Title: LST8-1 – Target of rapamycin complex subunit LST8-1, Arabidopsis thaliana

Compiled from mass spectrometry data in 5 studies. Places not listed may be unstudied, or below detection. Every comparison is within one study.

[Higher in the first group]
- nitrogen starvation vs control with nitrogen, in atg8 nine-gene mutant — Arabidopsis thaliana plants — 1.8× (n=4)

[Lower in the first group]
- lon1-1 mutant vs wild type Col-0 — 8-day-old dark-grown seedlings of Arabidopsis thaliana — 1.7× (n=3)

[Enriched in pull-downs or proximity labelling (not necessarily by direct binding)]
- BIN2-YFP-TurboID vs YFP-YFP-TurboID proximity labeling — transgenic Arabidopsis thaliana seedlings expressing TurboID fusions, grown 16 days on 14N or 15N medium — 3.8× (n=2)
- GBPL3-TurboID-3HA pull-down vs wild-type control pull-down — streptavidin pull-downs from biotin-treated 7-day-old Arabidopsis thaliana seedlings — quantified only in GBPL3 bait (n=2)
- RGA-TurboID pull-down vs GFP-TurboID control — streptavidin pull-downs from Arabidopsis thaliana seedlings expressing RGA-TurboID vs streptavidin pull-downs from Arabidopsis thaliana seedlings expressing GFP-TurboID — 2.6× (n=3)